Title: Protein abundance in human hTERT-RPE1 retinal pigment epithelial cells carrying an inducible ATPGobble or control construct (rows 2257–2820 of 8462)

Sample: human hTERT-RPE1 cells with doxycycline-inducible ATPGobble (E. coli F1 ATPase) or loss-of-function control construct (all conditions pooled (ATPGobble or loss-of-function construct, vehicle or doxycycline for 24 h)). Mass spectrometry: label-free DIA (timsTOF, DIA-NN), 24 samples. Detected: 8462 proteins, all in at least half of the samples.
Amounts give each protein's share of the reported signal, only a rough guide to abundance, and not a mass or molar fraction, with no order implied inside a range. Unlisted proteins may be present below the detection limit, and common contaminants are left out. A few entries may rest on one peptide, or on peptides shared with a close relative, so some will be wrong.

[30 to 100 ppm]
AAGAB (Alpha- and gamma-adaptin-binding protein p34); AAMDC (Mth938 domain-containing protein); ABI2 (Abl interactor 2); ABL2 (Tyrosine-protein kinase ABL2); ACAA2 (3-ketoacyl-CoA thiolase, mitochondrial); ACADM (Medium-chain specific acyl-CoA dehydrogenase, mitochondrial); ACP2 (Lysosomal acid phosphatase); ADAM10 (Disintegrin and metalloproteinase domain-containing protein 10); ADAM9 (Disintegrin and metalloproteinase domain-containing protein 9); ADI1 (Acireductone dioxygenase); ADNP (Activity-dependent neuroprotector homeobox protein); AGPAT5 (1-acyl-sn-glycerol-3-phosphate acyltransferase epsilon); AIDA (Axin interactor, dorsalization-associated protein); AIFM2 (Ferroptosis suppressor protein 1); AK3 (GTP:AMP phosphotransferase AK3, mitochondrial); AKAP10 (A-kinase anchor protein 10, mitochondrial).
AKR1E2 (1,5-anhydro-D-fructose reductase); AKT1S1 (Proline-rich AKT1 substrate 1); ALMS1 (Centrosome-associated protein ALMS1); ANAPC4 (Anaphase-promoting complex subunit 4); APOO (MICOS complex subunit MIC26); ARAP1 (Arf-GAP with Rho-GAP domain, ANK repeat and PH domain-containing protein 1); ARFGAP2 (ADP-ribosylation factor GTPase-activating protein 2); ARHGAP29 (Rho GTPase-activating protein 29); ARHGAP35 (Rho GTPase-activating protein 35); ARHGEF12 (Rho guanine nucleotide exchange factor 12); ARHGEF7 (Rho guanine nucleotide exchange factor 7); ARIH1 (E3 ubiquitin-protein ligase ARIH1); ARL14EP (ARL14 effector protein); ARL2 (ADP-ribosylation factor-like protein 2); ARL2BP (ADP-ribosylation factor-like protein 2-binding protein); ARL6IP4 (ADP-ribosylation factor-like protein 6-interacting protein 4).
ARMT1 (Damage-control phosphatase ARMT1); ASCC2 (Activating signal cointegrator 1 complex subunit 2); ASCC3 (Activating signal cointegrator 1 complex subunit 3); ASDURF (ASNSD1 upstream open reading frame protein); ASNS (Asparagine synthetase [glutamine-hydrolyzing]); ATG7 (Ubiquitin-like modifier-activating enzyme ATG7); ATP2C1 (Calcium-transporting ATPase type 2C member 1); ATP5IF1 (ATPase inhibitor, mitochondrial); AVEN (Cell death regulator Aven); B4GALT1 (Beta-1,4-galactosyltransferase 1); BABAM1 (BRISC and BRCA1-A complex member 1); BAZ1A (Bromodomain adjacent to zinc finger domain protein 1A); BBS9 (Protein PTHB1); BCAS2 (Pre-mRNA-splicing factor SPF27); BCL2L13 (Bcl-2-like protein 13); BDH2 (Dehydrogenase/reductase SDR family member 6).
BOP1 (Ribosome biogenesis protein BOP1); BRD4 (Bromodomain-containing protein 4); C11orf68 (UPF0696 protein C11orf68); C19orf25 (UPF0449 protein C19orf25); CACNA2D1 (Voltage-dependent calcium channel subunit alpha-2/delta-1); CACTIN (Splicing factor Cactin); CAMK2G (Calcium/calmodulin-dependent protein kinase type II subunit gamma); CBL (E3 ubiquitin-protein ligase CBL); CC2D1A (Coiled-coil and C2 domain-containing protein 1A); CCDC25 (Coiled-coil domain-containing protein 25); CCDC9B (Coiled-coil domain-containing protein 9B); CD109 (CD109 antigen); CD276 (CD276 antigen); CDC123 (Translation initiation factor eIF2 assembly protein); CDC42EP1 (Cdc42 effector protein 1); CDC42EP3 (Cdc42 effector protein 3).
CDK11B (Cyclin-dependent kinase 11B); CDK13 (Cyclin-dependent kinase 13); CDK2 (Cyclin-dependent kinase 2); CDK5 (Cyclin-dependent kinase 5); CDK9 (Cyclin-dependent kinase 9); CEMIP2 (Cell surface hyaluronidase CEMIP2); CENPE (Centromere-associated protein E); CENPM (Centromere protein M); CETN2 (Centrin-2); CFAP20 (Cilia- and flagella-associated protein 20); CGGBP1 (CGG triplet repeat-binding protein 1); CHMP6 (Charged multivesicular body protein 6); CHRAC1 (Chromatin accessibility complex protein 1); CHUK (Inhibitor of nuclear factor kappa-B kinase subunit alpha); CISD1 (CDGSH iron-sulfur domain-containing protein 1); CLASP1 (CLIP-associating protein 1).
CLGN (Calmegin); CLPP (ATP-dependent Clp protease proteolytic subunit, mitochondrial); CLPTM1 (Putative lipid scramblase CLPTM1); CLUH (Clustered mitochondria protein homolog); CNOT7 (CCR4-NOT transcription complex subunit 7); CNOT9 (CCR4-NOT transcription complex subunit 9); CNPY3 (Protein canopy homolog 3); COASY (Bifunctional coenzyme A synthase); COG8 (Conserved oligomeric Golgi complex subunit 8); COMMD9 (COMM domain-containing protein 9); COPS7B (COP9 signalosome complex subunit 7b); COQ6 (Ubiquinone biosynthesis monooxygenase COQ6, mitochondrial); CORO2B (Coronin-2B); COX20 (Cytochrome c oxidase assembly protein COX20, mitochondrial); COX6A1 (Cytochrome c oxidase subunit 6A1, mitochondrial); COX6C (Cytochrome c oxidase subunit 6C).
CPSF1 (Cleavage and polyadenylation specificity factor subunit 1); CRELD2 (Protein disulfide isomerase CRELD2); CRIM1 (Cysteine-rich motor neuron 1 protein); CTPS2 (CTP synthase 2); CTTNBP2NL (CTTNBP2 N-terminal-like protein); CUL1 (Cullin-1); CUL4A (Cullin-4A); CWC15 (Spliceosome-associated protein CWC15 homolog); CYB5A (Cytochrome b5); DAD1 (Dolichyl-diphosphooligosaccharide--protein glycosyltransferase subunit DAD1); DAG1 (Dystroglycan 1); DAP3 (Small ribosomal subunit protein mS29); DCAF8 (DDB1- and CUL4-associated factor 8); DCTN5 (Dynactin subunit 5); DDI2 (Protein DDI1 homolog 2); DDRGK1 (DDRGK domain-containing protein 1).
DDX10 (Probable ATP-dependent RNA helicase DDX10); DDX19A (ATP-dependent RNA helicase DDX19A); DDX20 (Probable ATP-dependent RNA helicase DDX20); DDX41 (Probable ATP-dependent RNA helicase DDX41); DDX47 (Probable ATP-dependent RNA helicase DDX47); DDX56 (Probable ATP-dependent RNA helicase DDX56); DERL1 (Derlin-1); DGKA (Diacylglycerol kinase alpha); DHX29 (ATP-dependent RNA helicase DHX29); DIS3L2 (DIS3-like exonuclease 2); DLAT (Dihydrolipoyllysine-residue acetyltransferase component of pyruvate dehydrogenase complex, mitochondrial); DNAAF10 (Dynein axonemal assembly factor 10); DNAJA3 (DnaJ homolog subfamily A member 3, mitochondrial); DNAJC13 (DnaJ homolog subfamily C member 13); DNMT1 (DNA (cytosine-5)-methyltransferase 1); DNTTIP2 (Deoxynucleotidyltransferase terminal-interacting protein 2).
DPM1 (Dolichol-phosphate mannosyltransferase subunit 1); DPP9 (Dipeptidyl peptidase 9); DUS2 (tRNA-dihydrouridine(20) synthase [NAD(P)+]-like); DUSP12 (Dual specificity protein phosphatase 12); DYSF (Dysferlin); EIF2B3 (Translation initiation factor eIF2B subunit gamma); EIF4E2 (Eukaryotic translation initiation factor 4E type 2); ELAC2 (Zinc phosphodiesterase ELAC protein 2); ELP3 (Elongator complex protein 3); EMC1 (ER membrane protein complex subunit 1); EMC2 (ER membrane protein complex subunit 2); EPPK1 (Epiplakin); EPS15 (Epidermal growth factor receptor substrate 15); EPS15L1 (Epidermal growth factor receptor substrate 15-like 1); EPS8 (Epidermal growth factor receptor kinase substrate 8); ERBIN (Erbin).
ERGIC2 (Endoplasmic reticulum-Golgi intermediate compartment protein 2); EXOC1 (Exocyst complex component 1); EXOC4 (Exocyst complex component 4); EXOC5 (Exocyst complex component 5); EXOC7 (Exocyst complex component 7); EXOC8 (Exocyst complex component 8); EXOSC4 (Exosome complex component RRP41); EXOSC5 (Exosome complex component RRP46); FADD (FAS-associated death domain protein); FADS3 (Fatty acid desaturase 3); FAHD2A (Oxaloacetate tautomerase FAHD2A, mitochondrial); FAM136A (Protein FAM136A); FAM53C (Protein FAM53C); FBXL18 (F-box/LRR-repeat protein 18); FBXL2 (F-box/LRR-repeat protein 2); FDX1 (Adrenodoxin, mitochondrial).
FGD4 (FYVE, RhoGEF and PH domain-containing protein 4); FHOD1 (FH1/FH2 domain-containing protein 1); FKBP15 (FK506-binding protein 15); FKBP5 (Peptidyl-prolyl cis-trans isomerase FKBP5); FLYWCH1 (FLYWCH-type zinc finger-containing protein 1); FN3KRP (Ketosamine-3-kinase); FNDC3B (Fibronectin type III domain-containing protein 3B); FNTA (Protein farnesyltransferase/geranylgeranyltransferase type-1 subunit alpha); FRG1 (Protein FRG1); FTH1 (Ferritin heavy chain); GAA (Lysosomal alpha-glucosidase); GATAD2A (Transcriptional repressor p66-alpha); GATAD2B (Transcriptional repressor p66-beta); GCFC2 (Intron Large complex component GCFC2); GID8 (Glucose-induced degradation protein 8 homolog); GIT1 (ARF GTPase-activating protein GIT1).
GLA (Alpha-galactosidase A); GLRX5 (Glutaredoxin-related protein 5, mitochondrial); GMDS (GDP-mannose 4,6 dehydratase); GMPPA (Mannose-1-phosphate guanylyltransferase regulatory subunit alpha); GNAI1 (Guanine nucleotide-binding protein G(i) subunit alpha-1); GNL1 (Guanine nucleotide-binding protein-like 1); GNPDA2 (Glucosamine-6-phosphate deaminase 2); GOLGA4 (Golgin subfamily A member 4); GOPC (Golgi-associated PDZ and coiled-coil motif-containing protein); GPC1 (Glypican-1); GRAMD4 (GRAM domain-containing protein 4); GRB2 (Growth factor receptor-bound protein 2); GRIPAP1 (GRIP1-associated protein 1); GRWD1 (Glutamate-rich WD repeat-containing protein 1); GSK3B (Glycogen synthase kinase-3 beta); GSTT2B (Glutathione S-transferase theta-2B).
GTPBP1 (GTP-binding protein 1); HAUS6 (HAUS augmin-like complex subunit 6); HBS1L (HBS1-like protein); HEATR1 (HEAT repeat-containing protein 1); HGH1 (Protein HGH1 homolog); HIGD1A (HIG1 domain family member 1A, mitochondrial); HINT2 (Adenosine 5'-monophosphoramidase HINT2); HMBS (Porphobilinogen deaminase); HMCES (Abasic site processing protein HMCES); HMGN4 (High mobility group nucleosome-binding domain-containing protein 4); HOMER3 (Homer protein homolog 3); HPF1 (Histone PARylation factor 1); HSF1 (Heat shock factor protein 1); HSPA2 (Heat shock-related 70 kDa protein 2); HTT (Huntingtin); IDH3B (Isocitrate dehydrogenase [NAD] subunit beta, mitochondrial).
IFIT5 (Interferon-induced protein with tetratricopeptide repeats 5); IGBP1 (Immunoglobulin-binding protein 1); IGF2BP1 (Insulin-like growth factor 2 mRNA-binding protein 1); IKBKB (Inhibitor of nuclear factor kappa-B kinase subunit beta); ILKAP (Integrin-linked kinase-associated serine/threonine phosphatase 2C); ILVBL (2-hydroxyacyl-CoA lyase 2); INPP1 (Inositol polyphosphate 1-phosphatase); INPPL1 (Phosphatidylinositol 3,4,5-trisphosphate 5-phosphatase 2); IPO11 (Importin-11); IPO8 (Importin-8); KCMF1 (E3 ubiquitin-protein ligase KCMF1); KGD4 (Alpha-ketoglutarate dehydrogenase component 4); KIF13B (Kinesin-like protein KIF13B); KIF1B (Kinesin-like protein KIF1B); KIF2C (Kinesin-like protein KIF2C); KIF3B (Kinesin-like protein KIF3B).
KIF4A (Chromosome-associated kinesin KIF4A); KIRREL1 (Kin of IRRE-like protein 1); KLHDC4 (Kelch domain-containing protein 4); KLHL22 (Kelch-like protein 22); KYAT3 (Kynurenine--oxoglutarate transaminase 3); LACTB (Serine beta-lactamase-like protein LACTB, mitochondrial); LARP4 (La-related protein 4); LAS1L (Ribosomal biogenesis protein LAS1L); LDAH (Lipid droplet-associated hydrolase); LETM1 (Mitochondrial proton/calcium exchanger protein); LGMN (Legumain); LIG3 (DNA ligase 3); LIMK1 (LIM domain kinase 1); LLGL1 (Lethal(2) giant larvae protein homolog 1); LLPH (Protein LLP homolog); LNPEP (Leucyl-cystinyl aminopeptidase).
LNPK (Endoplasmic reticulum junction formation protein lunapark); LONP1 (Lon protease homolog, mitochondrial); LRBA (Lipopolysaccharide-responsive and beige-like anchor protein); LRRC40 (Leucine-rich repeat-containing protein 40); LRWD1 (Leucine-rich repeat and WD repeat-containing protein 1); LSM5 (U6 snRNA-associated Sm-like protein LSm5); LSS (Lanosterol synthase); LZIC (Protein LZIC); MAGT1 (Dolichyl-diphosphooligosaccharide--protein glycosyltransferase subunit MAGT1); MAN2A1 (Alpha-mannosidase 2); MAN2B1 (Lysosomal alpha-mannosidase); MAP1LC3A (Microtubule-associated protein 1 light chain 3 alpha); MAP1S (Microtubule-associated protein 1S); MAP2K3 (Dual specificity mitogen-activated protein kinase kinase 3); MAP3K20 (Mitogen-activated protein kinase kinase kinase 20); MAP7D3 (MAP7 domain-containing protein 3).
MAPKAPK2 (MAP kinase-activated protein kinase 2); MAPRE3 (Microtubule-associated protein RP/EB family member 3); MCMBP (Mini-chromosome maintenance complex-binding protein); MEA1 (Male-enhanced antigen 1); MED15 (Mediator of RNA polymerase II transcription subunit 15); MED29 (Mediator of RNA polymerase II transcription subunit 29); MET (Hepatocyte growth factor receptor); MFAP1 (Microfibrillar-associated protein 1); MICAL1 ([F-actin]-monooxygenase MICAL1); MICU2 (Calcium uptake protein 2, mitochondrial); MID1 (E3 ubiquitin-protein ligase Midline-1); MIX23 (Protein MIX23); MLEC (Malectin); MLLT11 (Protein AF1q); MOB4 (MOB-like protein phocein); MPHOSPH10 (U3 small nucleolar ribonucleoprotein protein MPP10).
MPST (3-mercaptopyruvate sulfurtransferase); MRPL11 (Large ribosomal subunit protein uL11m); MRPL15 (Large ribosomal subunit protein uL15m); MRPL19 (Large ribosomal subunit protein bL19m); MRPL44 (Large ribosomal subunit protein mL44); MRPS28 (Small ribosomal subunit protein bS1m); MT-ATP8 (ATP synthase F(0) complex subunit 8); MTA1 (Metastasis-associated protein MTA1); MTCL2 (Microtubule cross-linking factor 2); MTHFD2 (Bifunctional methylenetetrahydrofolate dehydrogenase/cyclohydrolase, mitochondrial); MTOR (Serine/threonine-protein kinase mTOR); MTX1 (Metaxin-1); MTX2 (Metaxin-2); MVB12A (Multivesicular body subunit 12A); MYCBP (c-Myc-binding protein); MYLK3 (Myosin light chain kinase 3).
MYO3B (Myosin-IIIb); MYO5A (Unconventional myosin-Va); N4BP2 (NEDD4-binding protein 2); NAA25 (N-alpha-acetyltransferase 25, NatB auxiliary subunit); NAT10 (RNA cytidine acetyltransferase); NBAS (NBAS subunit of NRZ tethering complex); NCAPD3 (Condensin-2 complex subunit D3); NCBP2 (Nuclear cap-binding protein subunit 2); NCKIPSD (NCK-interacting protein with SH3 domain); NCLN (BOS complex subunit NCLN); NCOA5 (Nuclear receptor coactivator 5); NCOR1 (Nuclear receptor corepressor 1); NDC80 (Kinetochore protein NDC80 homolog); NDE1 (Nuclear distribution protein nudE homolog 1); NDUFA2 (NADH dehydrogenase [ubiquinone] 1 alpha subcomplex subunit 2); NDUFA8 (NADH dehydrogenase [ubiquinone] 1 alpha subcomplex subunit 8).
NDUFB7 (NADH dehydrogenase [ubiquinone] 1 beta subcomplex subunit 7); NDUFS6 (NADH dehydrogenase [ubiquinone] iron-sulfur protein 6, mitochondrial); NDUFV1 (NADH dehydrogenase [ubiquinone] flavoprotein 1, mitochondrial); NEK9 (Serine/threonine-protein kinase Nek9); NFKB1 (Nuclear factor NF-kappa-B p105 subunit); NFKB2 (Nuclear factor NF-kappa-B p100 subunit); NFU1 (NFU1 iron-sulfur cluster scaffold homolog, mitochondrial); NFYC (Nuclear transcription factor Y subunit gamma); NIP7 (60S ribosome subunit biogenesis protein NIP7 homolog); NMD3 (60S ribosomal export protein NMD3); NNMT (Nicotinamide N-methyltransferase); NOL6 (Nucleolar protein 6); NOP10 (H/ACA ribonucleoprotein complex subunit 3); NOP16 (Nucleolar protein 16); NOSIP (Nitric oxide synthase-interacting protein); NRGN (Neurogranin).
NSDHL (Sterol-4-alpha-carboxylate 3-dehydrogenase, decarboxylating); NT5DC1 (5'-nucleotidase domain-containing protein 1); NTPCR (Cancer-related nucleoside-triphosphatase); NUBP2 (Cytosolic Fe-S cluster assembly factor NUBP2); NUDCD3 (NudC domain-containing protein 3); NUDT2 (Bis(5'-nucleosyl)-tetraphosphatase [asymmetrical]); NUDT3 (Diphosphoinositol polyphosphate phosphohydrolase 1); NUP107 (Nuclear pore complex protein Nup107); NUP153 (Nuclear pore complex protein Nup153); NUP188 (Nucleoporin NUP188); NUP37 (Nucleoporin Nup37); NUP58 (Nucleoporin p58/p45); NUP85 (Nuclear pore complex protein Nup85); NUP88 (Nuclear pore complex protein Nup88); NXF1 (Nuclear RNA export factor 1); OCIAD1 (OCIA domain-containing protein 1).
OPA1 (Dynamin-like GTPase OPA1, mitochondrial); OPTN (Optineurin); OSBPL9 (Oxysterol-binding protein-related protein 9); P3H3 (Prolyl 3-hydroxylase 3); PACS1 (Phosphofurin acidic cluster sorting protein 1); PACSIN3 (Protein kinase C and casein kinase substrate in neurons protein 3); PAF1 (RNA polymerase II-associated factor 1 homolog); PALS2 (Protein PALS2); PARG (Poly(ADP-ribose) glycohydrolase); PAXBP1 (PAX3- and PAX7-binding protein 1); PAXX (Protein PAXX); PCYT1A (Choline-phosphate cytidylyltransferase A); PDCD4 (Programmed cell death protein 4); PDE4DIP (Myomegalin); PDP1 ([Pyruvate dehydrogenase [acetyl-transferring]]-phosphatase 1, mitochondrial); PDS5A (Sister chromatid cohesion protein PDS5 homolog A).
PEX19 (Peroxisomal biogenesis factor 19); PGAM5 (Serine/threonine-protein phosphatase PGAM5, mitochondrial); PGM5 (Phosphoglucomutase-like protein 5); PGP (Glycerol-3-phosphate phosphatase); PGRMC1 (Membrane-associated progesterone receptor component 1); PHF6 (PHD finger protein 6); PHLDB1 (Pleckstrin homology-like domain family B member 1); PI4K2A (Phosphatidylinositol 4-kinase type 2-alpha); PIGK (GPI-anchor transamidase); PIH1D1 (PIH1 domain-containing protein 1); PIP4K2B (Phosphatidylinositol 5-phosphate 4-kinase type-2 beta); PKN1 (Serine/threonine-protein kinase N1); PKN2 (Serine/threonine-protein kinase N2); PLBD2 (Putative phospholipase B-like 2); PLD3 (5'-3' exonuclease PLD3); PML (Protein PML).
PMPCA (Mitochondrial-processing peptidase subunit alpha); PNO1 (RNA-binding protein PNO1); POLR2F (DNA-directed RNA polymerases I, II, and III subunit RPABC2); POLR2H (DNA-directed RNA polymerases I, II, and III subunit RPABC3); POLR2L (DNA-directed RNA polymerases I, II, and III subunit RPABC5); POR (NADPH--cytochrome P450 reductase); PPCS (Phosphopantothenate--cysteine ligase); PPHLN1 (Periphilin-1); PPIL4 (Peptidyl-prolyl cis-trans isomerase-like 4); PPM1B (Protein phosphatase 1B); PPP1R9B (Neurabin-2); PPP2R1B (Serine/threonine-protein phosphatase 2A 65 kDa regulatory subunit A beta isoform); PREPL (Prolyl endopeptidase-like); PREX1 (Phosphatidylinositol 3,4,5-trisphosphate-dependent Rac exchanger 1 protein); PRKACB (cAMP-dependent protein kinase catalytic subunit beta); PRKAG1 (5'-AMP-activated protein kinase subunit gamma-1).
PRKCI (Protein kinase C iota type); PRP4K (Serine/threonine-protein kinase PRP4 homolog); PRPF38A (Pre-mRNA-splicing factor 38A); PRPF39 (Pre-mRNA-processing factor 39); PRRC2A (Protein PRRC2A); PRSS23 (Serine protease 23); PSMG2 (Proteasome assembly chaperone 2); PSMG3 (Proteasome assembly chaperone 3); PTPN12 (Tyrosine-protein phosphatase non-receptor type 12); PTPN23 (Tyrosine-protein phosphatase non-receptor type 23); PUM3 (Pumilio homolog 3); PURA (Transcriptional activator protein Pur-alpha); PUS3 (tRNA pseudouridine(38/39) synthase); PWP2 (Periodic tryptophan protein 2 homolog); PXDN (Peroxidasin homolog); PYCR3 (Pyrroline-5-carboxylate reductase 3).
Q6ZSR9 (Uncharacterized protein FLJ45252); QRSL1 (Glutamyl-tRNA(Gln) amidotransferase subunit A, mitochondrial); RAB11FIP5 (Rab11 family-interacting protein 5); RAB22A (Ras-related protein Rab-22A); RAB33B (Ras-related protein Rab-33B); RAB34 (Ras-related protein Rab-34); RAB3A (Ras-related protein Rab-3A); RAB6C (Ras-related protein Rab-6C); RABEP2 (Rab GTPase-binding effector protein 2); RABGAP1 (Rab GTPase-activating protein 1); RABGEF1 (Rab5 GDP/GTP exchange factor); RABGGTA (Geranylgeranyl transferase type-2 subunit alpha); RABL6 (Rab-like protein 6); RAD21 (Double-strand-break repair protein rad21 homolog); RANBP9 (Ran-binding protein 9); RASA1 (Ras GTPase-activating protein 1).
RBM22 (Pre-mRNA-splicing factor RBM22); RBMS1 (RNA-binding motif, single-stranded-interacting protein 1); RELCH (RAB11-binding protein RELCH); RGPD3 (RanBP2-like and GRIP domain-containing protein 3); RMDN1 (Regulator of microtubule dynamics protein 1); RNF181 (E3 ubiquitin-protein ligase RNF181); RNF2 (E3 ubiquitin-protein ligase RING2); RNF213 (E3 ubiquitin-protein ligase RNF213); RNF25 (E3 ubiquitin-protein ligase RNF25); RNMT (mRNA cap guanine-N(7) methyltransferase); RPL7L1 (Ribosomal protein uL30-like); RPP30 (Ribonuclease P protein subunit p30); RRAGB (Ras-related GTP-binding protein B); RRAGC (Ras-related GTP-binding protein C); RRP1 (Ribosomal RNA processing protein 1 homolog A); RRP1B (Ribosomal RNA processing protein 1 homolog B).
RUFY1 (RUN and FYVE domain-containing protein 1); SARS2 (Serine--tRNA ligase, mitochondrial); SART3 (Spliceosome associated factor 3, U4/U6 recycling protein); SCAF4 (SR-related and CTD-associated factor 4); SCFD2 (Sec1 family domain-containing protein 2); SCYL2 (SCY1-like protein 2); SEC24A (Protein transport protein Sec24A); SEC61G (Protein transport protein Sec61 subunit gamma); SH3BP1 (SH3 domain-binding protein 1); SH3BP4 (SH3 domain-binding protein 4); SH3GLB2 (Endophilin-B2); SIRPA (Tyrosine-protein phosphatase non-receptor type substrate 1); SKA3 (Spindle and kinetochore-associated protein 3); SKIC3 (Superkiller complex protein 3); SLAIN2 (SLAIN motif-containing protein 2); SLC12A4 (Solute carrier family 12 member 4).
SLC4A7 (Sodium bicarbonate cotransporter 3); SMARCA4 (SWI/SNF-related matrix-associated actin-dependent regulator of chromatin subfamily A member 4); SMARCE1 (SWI/SNF-related matrix-associated actin-dependent regulator of chromatin subfamily E member 1); SMC6 (Structural maintenance of chromosomes protein 6); SMCHD1 (Structural maintenance of chromosomes flexible hinge domain-containing protein 1); SMPD1 (Sphingomyelin phosphodiesterase); SNAP29 (Synaptosomal-associated protein 29); SNAPIN (SNARE-associated protein Snapin); SNX17 (Sorting nexin-17); SNX27 (Sorting nexin-27); SORBS3 (Vinexin); SPAG5 (Sperm-associated antigen 5); SPDL1 (Protein Spindly); SPECC1L (Cytospin-A); SPRYD7 (SPRY domain-containing protein 7); SRA1 (Steroid receptor RNA activator 1).
SRP19 (Signal recognition particle 19 kDa protein); SRPK2 (SRSF protein kinase 2); SRXN1 (Sulfiredoxin-1); SSU72 (RNA polymerase II subunit A C-terminal domain phosphatase SSU72); ST3GAL6 (Type 2 lactosamine alpha-2,3-sialyltransferase); STAG2 (Cohesin subunit SA-2); STAMBP (STAM-binding protein); STARD7 (StAR-related lipid transfer protein 7, mitochondrial); STAT2 (Signal transducer and activator of transcription 2); STAU2 (Double-stranded RNA-binding protein Staufen homolog 2); STC2 (Stanniocalcin-2); STK26 (Serine/threonine-protein kinase 26); STK3 (Serine/threonine-protein kinase 3); STRN4 (Striatin-4); STT3B (Dolichyl-diphosphooligosaccharide--protein glycosyltransferase subunit STT3B); SUPT4H1 (Transcription elongation factor SPT4).
SUPT5H (Transcription elongation factor SPT5); SWAP70 (Switch-associated protein 70); SYNJ2BP (Synaptojanin-2-binding protein); TAB1 (TGF-beta-activated kinase 1 and MAP3K7-binding protein 1); TACC1 (Transforming acidic coiled-coil-containing protein 1); TAOK1 (Serine/threonine-protein kinase TAO1); TASOR (Protein TASOR); TBC1D10B (TBC1 domain family member 10B); TBC1D2 (TBC1 domain family member 2A); TBC1D2B (TBC1 domain family member 2B); TBC1D5 (TBC1 domain family member 5); TBCC (Tubulin-specific chaperone C); TBCK (TBC domain-containing protein kinase-like protein); TBL2 (Transducin beta-like protein 2); TBRG4 (FAST kinase domain-containing protein 4); TCAF1 (TRPM8 channel-associated factor 1).
TCEAL3 (Transcription elongation factor A protein-like 3); TCOF1 (Treacle protein); TENT4B (Terminal nucleotidyltransferase 4B); TFAM (Transcription factor A, mitochondrial); THNSL1 (Threonine synthase-like 1); TIMM10 (Mitochondrial import inner membrane translocase subunit Tim10); TIMM8A (Mitochondrial import inner membrane translocase subunit Tim8 A); TKFC (Triokinase/FMN cyclase); TMED2 (Transmembrane emp24 domain-containing protein 2); TMEM43 (Transmembrane protein 43); TNC (Tenascin); TOLLIP (Toll-interacting protein); TOM1 (Target of Myb1 membrane trafficking protein); TOP2A (DNA topoisomerase 2-alpha); TPP1 (Tripeptidyl-peptidase 1); TPRG1L (Tumor protein p63-regulated gene 1-like protein).
TRAPPC1 (Trafficking protein particle complex subunit 1); TRAPPC4 (Trafficking protein particle complex subunit 4); TRIM32 (E3 ubiquitin-protein ligase TRIM32); TRIO (Triple functional domain protein); TRIP12 (E3 ubiquitin-protein ligase TRIP12); TRIR (Telomerase RNA component interacting RNase); TSPYL1 (Testis-specific Y-encoded-like protein 1); TSR1 (Pre-rRNA-processing protein TSR1 homolog); TXLNG (Gamma-taxilin); UBE2A (Ubiquitin-conjugating enzyme E2 A); UBE2T (Ubiquitin-conjugating enzyme E2 T); UBE4A (Ubiquitin conjugation factor E4 A); UBL4A (Ubiquitin-like protein 4A); UBL5 (Ubiquitin-like protein 5); UBXN4 (UBX domain-containing protein 4); UBXN6 (UBX domain-containing protein 6).
USP13 (Ubiquitin carboxyl-terminal hydrolase 13); USP15 (Ubiquitin carboxyl-terminal hydrolase 15); USP24 (Ubiquitin carboxyl-terminal hydrolase 24); USP33 (Ubiquitin carboxyl-terminal hydrolase 33); USP39 (Ubiquitin carboxyl-terminal hydrolase 39); UTP18 (U3 small nucleolar RNA-associated protein 18 homolog); UTP4 (U3 small nucleolar RNA-associated protein 4 homolog); VAC14 (Protein VAC14 homolog); VAMP5 (Vesicle-associated membrane protein 5); VCPIP1 (Deubiquitinating protein VCPIP1); VMA21 (Vacuolar ATPase assembly integral membrane protein VMA21); VPS16 (Vacuolar protein sorting-associated protein 16 homolog); VPS28 (Vacuolar protein sorting-associated protein 28 homolog); VPS33A (Vacuolar protein sorting-associated protein 33A); VPS37B (Vacuolar protein sorting-associated protein 37B); VPS45 (Vacuolar protein sorting-associated protein 45).
VPS50 (Syndetin); WAPL (Wings apart-like protein homolog); WASH2P/WASH3P (WAS protein family homolog 2); WASHC5 (WASH complex subunit 5); WDHD1 (WD repeat and HMG-box DNA-binding protein 1); WDR12 (Ribosome biogenesis protein WDR12); WDR36 (WD repeat-containing protein 36); WDR43 (WD repeat-containing protein 43); WDR44 (WD repeat-containing protein 44); WFS1 (Wolframin); XAB2 (Pre-mRNA-splicing factor SYF1); XPO7 (Exportin-7); XRN1 (5'-3' exoribonuclease 1); YIPF5 (Protein YIPF5); YLPM1 (YLP motif-containing protein 1); ZC3H14 (Zinc finger CCCH domain-containing protein 14).
ZC3H7B (Zinc finger CCCH domain-containing protein 7B); ZMYND8 (MYND-type zinc finger-containing chromatin reader ZMYND8); ZNF622 (Cytoplasmic 60S subunit biogenesis factor ZNF622); ZNF638 (Zinc finger protein 638).